Whole-brain proteome of aged versus juvenile (postnatal day 25) mice

Whole brains from aged mice were compared with brains from juvenile mice at postnatal day 25. Total brain protein was measured by label-free mass spectrometry as the reference for a study of autophagic vesicle content across brain maturation and aging. Because the younger group is juvenile, the comparison covers late brain development as well as aging.

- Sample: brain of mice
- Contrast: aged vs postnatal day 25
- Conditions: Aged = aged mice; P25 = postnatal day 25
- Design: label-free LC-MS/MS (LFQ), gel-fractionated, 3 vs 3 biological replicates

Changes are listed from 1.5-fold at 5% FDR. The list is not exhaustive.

Of 2282 proteins compared, 51 were higher and 109 lower in “Aged” than in “P25”.

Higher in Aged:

| gene | protein id | protein name | factor | same direction in | q |
| --- | --- | --- | --- | --- | --- |
| Synpo | Q8CC35 | Synaptopodin | 16-fold | 3/3 | 0.03 |
| Fth1 | P09528 | Ferritin heavy chain | 6.3-fold | 3/3 | 0.02 |
| Anln | Q8K298 | Anillin | 5.5-fold | 3/3 | 0.04 |
| Ndufa2 | Q9CQ75 | NADH dehydrogenase [ubiquinone] 1 alpha subcomplex subunit 2 | 4.9-fold | 2/2 | 0.04 |
| Cldn11 | Q60771 | Claudin-11 | 4.6-fold | 3/3 | 0.01 |
| Mog | Q61885 | Myelin-oligodendrocyte glycoprotein | 4.2-fold | 3/3 | 0.02 |
| Efhd2 | Q9D8Y0 | EF-hand domain-containing protein D2 | 4.2-fold | 3/3 | 0.02 |
| Ass1 | P16460 | Argininosuccinate synthase | 3.8-fold | 3/3 | 0.02 |
| Ndrg1 | Q62433 | Protein NDRG1 | 3.6-fold | 3/3 | 0.02 |
| Wdr48 | Q8BH57 | WD repeat-containing protein 48 | 3.4-fold | 3/3 | 0.03 |
| Nefh | P19246 | Neurofilament heavy polypeptide | 3.3-fold | 3/3 | 0.02 |
| Folh1 | O35409 | Glutamate carboxypeptidase 2 | 3.3-fold | 3/3 | 0.03 |
| Caprin1 | Q60865 | Caprin-1 | 3.2-fold | 3/3 | 0.05 |
| Lamb2 | Q61292 | Laminin subunit beta-2 | 3.1-fold | 3/3 | 0.02 |
| Slc44a1 | Q6X893 | Choline transporter-like protein 1 | 3-fold | 3/3 | 0.02 |
| Vwa5a | Q99KC8 | von Willebrand factor A domain-containing protein 5A | 2.6-fold | 3/3 | 0.02 |
| Arhgap21 | Q6DFV3 | Rho GTPase-activating protein 21 | 2.6-fold | 3/3 | 0.03 |
| Flot1 | O08917 | Flotillin-1 | 2.5-fold | 3/3 | 0.02 |
| Jam3 | Q9D8B7 | Junctional adhesion molecule C | 2.4-fold | 3/3 | 0.03 |
| Gfap | P03995 | Glial fibrillary acidic protein | 2.4-fold | 3/3 | 0.03 |
| Adam11 | Q9R1V4 | Disintegrin and metalloproteinase domain-containing protein 11 | 2.4-fold | 3/3 | 0.04 |
| Igsf8 | Q8R366 | Immunoglobulin superfamily member 8 | 2.3-fold | 3/3 | 0.007 |
| Hspa1a/Hspa1b | Q61696 | Heat shock 70 kDa protein 1A | 2.3-fold | 3/3 | 0.04 |
| Tppp | Q7TQD2 | Tubulin polymerization-promoting protein | 2.3-fold | 3/3 | 0.03 |
| Adam23 | Q9R1V7 | Disintegrin and metalloproteinase domain-containing protein 23 | 2.2-fold | 3/3 | 0.02 |
| Tnr | Q8BYI9 | Tenascin-R | 2.2-fold | 3/3 | 0.01 |
| Adam22 | Q9R1V6 | Disintegrin and metalloproteinase domain-containing protein 22 | 2.2-fold | 3/3 | 0.02 |
| Scarb2 | O35114 | Lysosome membrane protein 2 | 2.1-fold | 3/3 | 0.05 |
| Lmnb2 | P21619 | Lamin-B2 | 2.1-fold | 3/3 | 0.04 |
| Pygm | Q9WUB3 | Glycogen phosphorylase, muscle form | 2-fold | 3/3 | 0.04 |
| Map7d2 | A2AG50 | MAP7 domain-containing protein 2 | 2-fold | 3/3 | 0.03 |
| Kbtbd11 | Q8BNW9 | Kelch repeat and BTB domain-containing protein 11 | 2-fold | 3/3 | 0.03 |
| Epn1 | Q80VP1 | Epsin-1 | 1.9-fold | 3/3 | 0.04 |
| Nfasc | Q810U3 | Neurofascin | 1.9-fold | 3/3 | 0.02 |
| Epb41l2 | O70318 | Band 4.1-like protein 2 | 1.8-fold | 3/3 | 0.03 |
| Pygb | Q8CI94 | Glycogen phosphorylase, brain form | 1.8-fold | 3/3 | 0.05 |
| Mag | P20917 | Myelin-associated glycoprotein | 1.8-fold | 3/3 | 0.02 |
| Septin9 | Q80UG5 | Septin-9 | 1.7-fold | 3/3 | 0.04 |
| Rock2 | P70336 | Rho-associated protein kinase 2 | 1.7-fold | 3/3 | 0.02 |
| Ttc7b | E9Q6P5 | Tetratricopeptide repeat protein 7B | 1.7-fold | 3/3 | 0.04 |
| Gm20425 | E9Q035 |  | 1.7-fold | 3/3 | 0.03 |
| Map6 | Q7TSJ2 | Microtubule-associated protein 6 | 1.7-fold | 3/3 | 0.05 |
| Ap1b1 | O35643 | AP-1 complex subunit beta-1 | 1.7-fold | 3/3 | 0.04 |
| Ap2b1 | Q9DBG3 | AP-2 complex subunit beta | 1.7-fold | 3/3 | 0.05 |
| Actn4 | P57780 | Alpha-actinin-4 | 1.6-fold | 3/3 | 0.04 |
| Ank3 | G5E8K5 | Ankyrin-3 | 1.6-fold | 3/3 | 0.04 |
| Amph | Q7TQF7 | Amphiphysin | 1.6-fold | 3/3 | 0.03 |
| Sirpa | P97797 | Tyrosine-protein phosphatase non-receptor type substrate 1 | 1.6-fold | 3/3 | 0.05 |
| Bin1 | O08539 | Myc box-dependent-interacting protein 1 | 1.6-fold | 3/3 | 0.04 |
| Plec | Q9QXS1 | Plectin | 1.6-fold | 3/3 | 0.03 |
| Pcca | Q91ZA3 | Propionyl-CoA carboxylase alpha chain, mitochondrial | 1.6-fold | 3/3 | 0.05 |

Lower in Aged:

| gene | accession | name | factor | same direction in | q |
| --- | --- | --- | --- | --- | --- |
| Dpysl3 | Q62188 | Dihydropyrimidinase-related protein 3 | 14-fold | 3/3 | 0.002 |
| Marcksl1 | P28667 | MARCKS-related protein | 9.8-fold | 3/3 | 0.02 |
| Hmgcs1 | Q8JZK9 | Hydroxymethylglutaryl-CoA synthase, cytoplasmic | 8.8-fold | 2/2 | 0.007 |
| Tnc | Q80YX1 | Tenascin | 8.1-fold | 3/3 | 0.008 |
| Dpysl5 | Q9EQF6 | Dihydropyrimidinase-related protein 5 | 6.9-fold | 3/3 | 0.002 |
| Fabp7 | P51880 | Fatty acid-binding protein, brain | 6.7-fold | 2/2 | 0.01 |
| Aldh1b1 | Q9CZS1 | Aldehyde dehydrogenase X, mitochondrial | 5.9-fold | 3/3 | 0.002 |
| Nt5dc3 | Q3UHB1 | 5'-nucleotidase domain-containing protein 3 | 5.7-fold | 3/3 | 0.03 |
| Ckap4 | Q8BMK4 | Cytoskeleton-associated protein 4 | 5.7-fold | 3/3 | 0.03 |
| Wars1 | P32921 | Tryptophan--tRNA ligase, cytoplasmic | 5.6-fold | 3/3 | 0.04 |
| Me1 | P06801 | NADP-dependent malic enzyme | 5.5-fold | 3/3 | 0.007 |
| Rras2 | P62071 | Ras-related protein R-Ras2 | 5.3-fold | 3/3 | 0.02 |
| Cxadr | P97792 | Coxsackievirus and adenovirus receptor homolog | 5-fold | 3/3 | 0.05 |
| Dpysl4 | O35098 | Dihydropyrimidinase-related protein 4 | 5-fold | 3/3 | 0.002 |
| Aldh1a1 | P24549 | Aldehyde dehydrogenase 1A1 | 5-fold | 3/3 | 0.03 |
| Pld3 | O35405 | 5'-3' exonuclease PLD3 | 4.7-fold | 3/3 | 0.007 |
| Gpi | P06745 | Glucose-6-phosphate isomerase | 4.7-fold | 3/3 | 0.007 |
| Cyp46a1 | Q9WVK8 | Cholesterol 24-hydroxylase | 4.6-fold | 3/3 | 0.02 |
| Sars1 | P26638 | Serine--tRNA ligase, cytoplasmic | 4.4-fold | 3/3 | 0.02 |
| Rgs7 | O54829 | Regulator of G-protein signaling 7 | 4.3-fold | 3/3 | 0.02 |
| Pcyox1 | Q9CQF9 | Prenylcysteine oxidase 1 | 4.2-fold | 2/2 | 0.03 |
| Psmc1 | P62192 | 26S proteasome regulatory subunit 4 | 4.2-fold | 3/3 | 0.03 |
| Hars1 | Q61035 | Histidine--tRNA ligase, cytoplasmic | 4.1-fold | 3/3 | 0.01 |
| Psmd3 | P14685 | 26S proteasome non-ATPase regulatory subunit 3 | 4.1-fold | 3/3 | 0.02 |
| Samm50 | Q8BGH2 | Sorting and assembly machinery component 50 homolog | 4-fold | 3/3 | 0.02 |
| Cct6a | P80317 | T-complex protein 1 subunit zeta | 3.9-fold | 3/3 | 0.01 |
| Atp6v1b2 | P62814 | V-type proton ATPase subunit B, brain isoform | 3.9-fold | 3/3 | 0.03 |
| Txnrd2 | Q9JLT4 | Thioredoxin reductase 2, mitochondrial | 3.9-fold | 3/3 | 0.03 |
| Ppp2r1a | Q76MZ3 | Serine/threonine-protein phosphatase 2A 65 kDa regulatory subunit A alpha isoform | 3.8-fold | 3/3 | 0.003 |
| Bdh1 | Q80XN0 | D-beta-hydroxybutyrate dehydrogenase, mitochondrial | 3.7-fold | 3/3 | 0.04 |
| Syncrip | Q7TMK9 | Heterogeneous nuclear ribonucleoprotein Q | 3.6-fold | 2/2 | 0.03 |
| Cadm4 | Q8R464 | Cell adhesion molecule 4 | 3.6-fold | 3/3 | 0.02 |
| Oxct1 | Q9D0K2 | Succinyl-CoA:3-ketoacid coenzyme A transferase 1, mitochondrial | 3.5-fold | 3/3 | 0.004 |
| Acad9 | Q8JZN5 | Complex I assembly factor ACAD9, mitochondrial | 3.5-fold | 3/3 | 0.04 |
| Abhd16a | Q9Z1Q2 | Phosphatidylserine lipase ABHD16A | 3.5-fold | 3/3 | 0.02 |
| Mpst | Q99J99 | 3-mercaptopyruvate sulfurtransferase | 3.5-fold | 3/3 | 0.04 |
| Nrdc | Q8BHG1 | Nardilysin | 3.4-fold | 3/3 | 0.05 |
| Calr | P14211 | Calreticulin | 3.4-fold | 3/3 | 0.007 |
| Smap1 | Q91VZ6 | Stromal membrane-associated protein 1 | 3.2-fold | 3/3 | 0.02 |
| Glud1 | P26443 | Glutamate dehydrogenase 1, mitochondrial | 3.1-fold | 3/3 | 0.04 |
| Pak2 | Q8CIN4 | Serine/threonine-protein kinase PAK 2 | 3.1-fold | 3/3 | 0.02 |
| Me3 | Q8BMF3 | NADP-dependent malic enzyme, mitochondrial | 3.1-fold | 3/3 | 0.007 |
| Cap1 | P40124 | Adenylyl cyclase-associated protein 1 | 3.1-fold | 3/3 | 0.01 |
| Atp5f1a | Q03265 | ATP synthase F(1) complex subunit alpha, mitochondrial | 3-fold | 3/3 | 0.03 |
| Eif5 | P59325 | Eukaryotic translation initiation factor 5 | 3-fold | 3/3 | 0.03 |
| Nars1 | Q8BP47 | Asparagine--tRNA ligase, cytoplasmic | 2.9-fold | 3/3 | 0.02 |
| Cct4 | P80315 | T-complex protein 1 subunit delta | 2.9-fold | 3/3 | 0.007 |
| Usp14 | Q9JMA1 | Ubiquitin carboxyl-terminal hydrolase 14 | 2.9-fold | 3/3 | 0.02 |
| Nap1l4 | Q78ZA7 | Nucleosome assembly protein 1-like 4 | 2.8-fold | 3/3 | 0.02 |
| Gdi1 | P50396 | Rab GDP dissociation inhibitor alpha | 2.8-fold | 3/3 | 0.04 |
| Mpp2 | Q9WV34 | MAGUK p55 subfamily member 2 | 2.8-fold | 3/3 | 0.007 |
| Septin6 | Q9R1T4 | Septin-6 | 2.7-fold | 3/3 | 0.03 |
| Cct3 | P80318 | T-complex protein 1 subunit gamma | 2.7-fold | 3/3 | 0.02 |
| Cct2 | P80314 | T-complex protein 1 subunit beta | 2.7-fold | 3/3 | 0.01 |
| Camkk2 | Q8C078 | Calcium/calmodulin-dependent protein kinase kinase 2 | 2.6-fold | 3/3 | 0.03 |
| Tpp2 | Q64514 | Tripeptidyl-peptidase 2 | 2.6-fold | 3/3 | 0.04 |
| Cpne6 | Q9Z140 | Copine-6 | 2.6-fold | 3/3 | 0.03 |
| Shmt2 | Q9CZN7 | Serine hydroxymethyltransferase, mitochondrial | 2.5-fold | 3/3 | 0.03 |
| Crmp1 | P97427 | Dihydropyrimidinase-related protein 1 | 2.5-fold | 3/3 | 0.008 |
| Rars1 | Q9D0I9 | Arginine--tRNA ligase, cytoplasmic | 2.5-fold | 3/3 | 0.04 |
| Hspd1 | P63038 | 60 kDa heat shock protein, mitochondrial | 2.5-fold | 3/3 | 0.03 |
| Fscn1 | Q61553 | Fascin | 2.5-fold | 3/3 | 0.03 |
| Ak5 | Q920P5 | Adenylate kinase isoenzyme 5 | 2.4-fold | 3/3 | 0.03 |
| Rabggta | Q9JHK4 | Geranylgeranyl transferase type-2 subunit alpha | 2.4-fold | 3/3 | 0.02 |
| Cpne1 | Q8C166 | Copine-1 | 2.4-fold | 3/3 | 0.03 |
| Ppp3cb | P48453 | Serine/threonine-protein phosphatase 2B catalytic subunit beta isoform | 2.4-fold | 3/3 | 0.03 |
| Rap1gds1 | E9Q912 | Rap1 GTPase-GDP dissociation stimulator 1 | 2.4-fold | 3/3 | 0.01 |
| Psmc2 | P46471 | 26S proteasome regulatory subunit 7 | 2.3-fold | 3/3 | 0.02 |
| Pals2 | Q9JLB0 | Protein PALS2 | 2.3-fold | 3/3 | 0.03 |
| Cct7 | P80313 | T-complex protein 1 subunit eta | 2.3-fold | 3/3 | 0.02 |
| Me2 | Q99KE1 | NAD-dependent malic enzyme, mitochondrial | 2.3-fold | 3/3 | 0.04 |
| Prodh | Q9WU79 | Proline dehydrogenase 1, mitochondrial | 2.3-fold | 3/3 | 0.04 |
| Txnrd1 | Q9JMH6 | Thioredoxin reductase 1, cytoplasmic | 2.3-fold | 3/3 | 0.04 |
| Mccc2 | Q3ULD5 | Methylcrotonoyl-CoA carboxylase beta chain, mitochondrial | 2.2-fold | 3/3 | 0.05 |
| Slc39a10 | Q6P5F6 | Zinc transporter ZIP10 | 2.2-fold | 3/3 | 0.04 |
| Nomo1 | Q6GQT9 | BOS complex subunit NOMO1 | 2.2-fold | 3/3 | 0.03 |
| Ugp2 | Q91ZJ5 | UTP--glucose-1-phosphate uridylyltransferase | 2.2-fold | 2/2 | 0.04 |
| Irgq | Q8VIM9 | Immunity-related GTPase family Q protein | 2.2-fold | 2/2 | 0.04 |
| Fkbp8 | O35465 | Peptidyl-prolyl cis-trans isomerase FKBP8 | 2.2-fold | 3/3 | 0.04 |
| Tpbg | Q9Z0L0 | Trophoblast glycoprotein | 2.2-fold | 3/3 | 0.05 |
| Nup155 | Q99P88 | Nuclear pore complex protein Nup155 | 2.2-fold | 3/3 | 0.05 |
| Cct5 | P80316 | T-complex protein 1 subunit epsilon | 2.2-fold | 3/3 | 0.03 |
| Gsr | P47791 | Glutathione reductase, mitochondrial | 2.2-fold | 3/3 | 0.04 |
| Dctn4 | Q8CBY8 | Dynactin subunit 4 | 2.2-fold | 3/3 | 0.04 |
| Hexb | P20060 | Beta-hexosaminidase subunit beta | 2.1-fold | 3/3 | 0.04 |
| Rangap1 | P46061 | Ran GTPase-activating protein 1 | 2.1-fold | 3/3 | 0.04 |
| Cap2 | Q9CYT6 | Adenylyl cyclase-associated protein 2 | 2-fold | 3/3 | 0.02 |
| Gad2 | P48320 | Glutamate decarboxylase 2 | 2-fold | 3/3 | 0.04 |
| Cdh13 | Q9WTR5 | Cadherin-13 | 2-fold | 3/3 | 0.05 |
| Snx27 | Q3UHD6 | Sorting nexin-27 | 2-fold | 3/3 | 0.05 |
| Dpysl2 | O08553 | Dihydropyrimidinase-related protein 2 | 2-fold | 3/3 | 0.02 |
| Wdr1 | O88342 | WD repeat-containing protein 1 | 2-fold | 3/3 | 0.02 |
| Cct8 | P42932 | T-complex protein 1 subunit theta | 2-fold | 3/3 | 0.03 |
| Acsf2 | Q8VCW8 | Medium-chain acyl-CoA ligase ACSF2, mitochondrial | 2-fold | 3/3 | 0.03 |
| Pdia3 | P27773 | Protein disulfide-isomerase A3 | 2-fold | 3/3 | 0.01 |
| Crat | P47934 | Carnitine O-acetyltransferase | 1.9-fold | 3/3 | 0.03 |
| Coro1b | Q9WUM3 | Coronin-1B | 1.9-fold | 3/3 | 0.03 |
| Septin8 | Q8CHH9 | Septin-8 | 1.8-fold | 3/3 | 0.03 |
| Ncam1 | P13595 | Neural cell adhesion molecule 1 | 1.8-fold | 3/3 | 0.02 |
| Nptn | P97300 | Neuroplastin | 1.8-fold | 3/3 | 0.03 |
| Scai | Q8C8N2 | Protein SCAI | 1.8-fold | 3/3 | 0.04 |
| Etfdh | Q921G7 | Electron transfer flavoprotein-ubiquinone oxidoreductase, mitochondrial | 1.8-fold | 3/3 | 0.03 |
| Coro1a | O89053 | Coronin-1A | 1.7-fold | 3/3 | 0.05 |
| Gls | D3Z7P3 | Glutaminase kidney isoform, mitochondrial | 1.7-fold | 3/3 | 0.03 |
| Syt1 | P46096 | Synaptotagmin-1 | 1.7-fold | 3/3 | 0.04 |
| Slc4a10 | Q5DTL9 | Sodium-driven chloride bicarbonate exchanger | 1.6-fold | 3/3 | 0.05 |
| Stip1 | Q60864 | Stress-induced-phosphoprotein 1 | 1.6-fold | 3/3 | 0.05 |
| L1cam | P11627 | Neural cell adhesion molecule L1 | 1.6-fold | 3/3 | 0.04 |
| Basp1 | Q91XV3 | Brain acid soluble protein 1 | 1.5-fold | 3/3 | 0.04 |

Myelin and oligodendrocyte proteins (Mog, Cldn11, Anln, Tppp) are higher in aged brain, as are the astrocyte marker Gfap and ferritin heavy chain. Proteins typical of the developing brain fall, among them the collapsin-response mediator proteins Dpysl3, Dpysl4 and Dpysl5, Marcksl1, Fabp7 and tenascin-C. Many of these differences reflect maturation after the juvenile stage, not aging alone.